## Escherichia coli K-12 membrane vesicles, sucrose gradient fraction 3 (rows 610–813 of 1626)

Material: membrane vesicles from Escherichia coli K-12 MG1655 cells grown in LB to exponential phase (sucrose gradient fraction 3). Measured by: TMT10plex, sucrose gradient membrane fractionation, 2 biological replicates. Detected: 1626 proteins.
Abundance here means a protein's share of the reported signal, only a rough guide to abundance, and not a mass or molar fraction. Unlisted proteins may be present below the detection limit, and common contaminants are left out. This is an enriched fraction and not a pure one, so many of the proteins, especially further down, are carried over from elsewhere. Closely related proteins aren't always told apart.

| gene | accession | amount (ppm) |
| --- | --- | --- |
| glmS | P17169 | 340 |
| ucpA | P37440 | 340 |
| mepM | P0AFS9 | 340 |
| hsdM | P08957 | 340 |
| miaB | P0AEI1 | 340 |
| glnS | P00962 | 340 |
| glpX | P0A9C9 | 340 |
| fadD | P69451 | 340 |
| hybO | P69741 | 330 |
| galF | P0AAB6 | 330 |
| yfjW | P52138 | 330 |
| ybbP | P77504 | 330 |
| fbp | P0A993 | 330 |
| arcA | P0A9Q1 | 320 |
| ydbH | P52645 | 320 |
| waaF | P37692 | 320 |
| creC | P08401 | 320 |
| pmbA | P0AFK0 | 320 |
| nuoA | P0AFC3 | 320 |
| panF | P16256 | 320 |
| plsX | P27247 | 320 |
| murC | P17952 | 320 |
| nanA | P0A6L4 | 320 |
| spoT | P0AG24 | 320 |
| ahpC | P0AE08 | 320 |
| fxsA | P37147 | 310 |
| tsr | P02942 | 310 |
| cobS | P36561 | 310 |
| rpsN | P0AG59 | 310 |
| ynaI | P0AEB5 | 310 |
| inaA | P27294 | 310 |
| ugpC | P10907 | 310 |
| rsxG | P77285 | 310 |
| sdhD | P0AC44 | 310 |
| hflX | P25519 | 310 |
| ytfB | P39310 | 310 |
| tonB | P02929 | 310 |
| ydjY | P76220 | 310 |
| uvrB | P0A8F8 | 300 |
| dppB | P0AEF8 | 300 |
| aspS | P21889 | 300 |
| aspA | P0AC38 | 300 |
| rimO | P0AEI4 | 300 |
| fnr | P0A9E5 | 300 |
| uppP | P60932 | 300 |
| lysP | P25737 | 300 |
| basS | P30844 | 300 |
| yhgE | P45804 | 300 |
| ynfC | P67553 | 300 |
| ybiO | P75783 | 300 |
| dgkA | P0ABN1 | 300 |
| malE | P0AEX9 | 290 |
| maeB | P76558 | 290 |
| lpxB | P10441 | 290 |
| ycaM | P75835 | 290 |
| yiiQ | P32160 | 290 |
| tnaB | P23173 | 290 |
| nmpC | P21420 | 290 |
| thiQ | P31548 | 280 |
| dgcN | P46139 | 280 |
| ylaC | P0AAS0 | 280 |
| cyaA | P00936 | 280 |
| glf | P37747 | 280 |
| yhaM | P42626 | 280 |
| prfC | P0A7I4 | 280 |
| phoU | P0A9K7 | 280 |
| dppC | P0AEG1 | 280 |
| yjgR | P39342 | 280 |
| uacR | Q46802 | 280 |
| malQ | P15977 | 270 |
| map | P0AE18 | 270 |
| trmJ | P0AE01 | 270 |
| murP | P77272 | 270 |
| ppx | P0AFL6 | 270 |
| yejB | P0AFU0 | 270 |
| thiI | P77718 | 270 |
| cysG | P0AEA8 | 270 |
| mukF | P60293 | 270 |
| ansP | P77610 | 270 |
| pstS | P0AG82 | 270 |
| nuoN | P0AFF0 | 270 |
| ribF | P0AG40 | 270 |
| ygiC | P0ADT5 | 270 |
| uspA | P0AED0 | 270 |
| narK | P10903 | 270 |
| fhuC | P07821 | 260 |
| pgk | P0A799 | 260 |
| secG | P0AG99 | 260 |
| aroH | P00887 | 260 |
| chaA | P31801 | 260 |
| asnB | P22106 | 260 |
| mdtC | P76399 | 260 |
| dmsB | P18776 | 260 |
| dnaX | P06710 | 260 |
| frdD | P0A8Q3 | 260 |
| gntU | P0AC96 | 260 |
| rph | P0CG19 | 260 |
| lysO | P75826 | 250 |
| pgpC | P0AD42 | 250 |
| trhO | P24188 | 250 |
| mnmE | P25522 | 250 |
| cfa | P0A9H7 | 250 |
| flk | P15286 | 250 |
| fieF | P69380 | 250 |
| ybeZ | P0A9K3 | 250 |
| hybB | P37180 | 250 |
| xseA | P04994 | 250 |
| ybjS | P75821 | 250 |
| mdoC | P75920 | 250 |
| pdeC | P32701 | 240 |
| yagU | P0AAA1 | 240 |
| smpB | P0A832 | 240 |
| ygaP | P55734 | 240 |
| rapZ | P0A894 | 240 |
| yedE | P31064 | 240 |
| moaB | P0AEZ9 | 240 |
| hsdS | P05719 | 240 |
| sbmA | P0AFY6 | 240 |
| kefB | P45522 | 240 |
| radA | P24554 | 240 |
| gntP | P0AC94 | 240 |
| nusA | P0AFF6 | 240 |
| ydfG | P39831 | 240 |
| rfbA | P37744 | 240 |
| tyrS | P0AGJ9 | 240 |
| rep | P09980 | 240 |
| selB | P14081 | 240 |
| fecE | P15031 | 240 |
| hflD | P25746 | 240 |
| pheA | P0A9J8 | 240 |
| pgi | P0A6T1 | 230 |
| ycjX | P76046 | 230 |
| uspG | P39177 | 230 |
| ccmF | P33927 | 230 |
| yfcC | P39263 | 230 |
| mcrB | P15005 | 230 |
| dtpB | P36837 | 230 |
| ftsL | P0AEN4 | 230 |
| zraS | P14377 | 230 |
| lgt | P60955 | 230 |
| ycaO | P75838 | 230 |
| yeiH | P62723 | 230 |
| tdcD | P11868 | 230 |
| bcsE | P37657 | 230 |
| tcdA | Q46927 | 230 |
| pspC | P0AFN2 | 230 |
| sucD | P0AGE9 | 230 |
| nadR | P27278 | 230 |
| ispA | P22939 | 230 |
| udk | P0A8F4 | 230 |
| mtgA | P46022 | 220 |
| rnb | P30850 | 220 |
| cbpA | P36659 | 220 |
| yfbS | P0AFU2 | 220 |
| betA | P17444 | 220 |
| hldD | P67910 | 220 |
| hexR | P46118 | 220 |
| coaBC | P0ABQ0 | 220 |
| aroG | P0AB91 | 220 |
| manY | P69801 | 220 |
| tyrA | P07023 | 220 |
| aaaT | P46854 | 220 |
| pncB | P18133 | 220 |
| cysB | P0A9F3 | 220 |
| fecD | P15029 | 220 |
| ychF | P0ABU2 | 210 |
| insH1 | P0CE49 | 210 |
| yciC | P21365 | 210 |
| fabB | P0A953 | 210 |
| pykA | P21599 | 210 |
| ratB | P52119 | 210 |
| ybhK | P75767 | 210 |
| yheO | P64624 | 210 |
| adeP | P31466 | 210 |
| aaeA | P46482 | 210 |
| clcA | P37019 | 210 |
| betT | P0ABC9 | 210 |
| gcvP | P33195 | 210 |
| nagD | P0AF24 | 210 |
| cvrA | P76007 | 210 |
| pykF | P0AD61 | 210 |
| clsB | P0AA84 | 210 |
| prfB | P07012 | 210 |
| yhjJ | P37648 | 200 |
| sapC | P0AGH5 | 200 |
| glpQ | P09394 | 200 |
| ygiF | P30871 | 200 |
| cysZ | P0A6J3 | 200 |
| alx | P42601 | 200 |
| coaA | P0A6I3 | 200 |
| prs | P0A717 | 200 |
| rhmD | P77215 | 200 |
| dsbE | P0AA86 | 200 |
| fkpA | P45523 | 200 |
| yoaE | P0AEC0 | 200 |
| tsgA | P60778 | 200 |
| mntH | P0A769 | 200 |
| pdxH | P0AFI7 | 200 |
| metI | P31547 | 200 |
| narI | P11350 | 200 |
| rpoN | P24255 | 200 |
| murF | P11880 | 200 |
| otsA | P31677 | 200 |
| dinF | P28303 | 200 |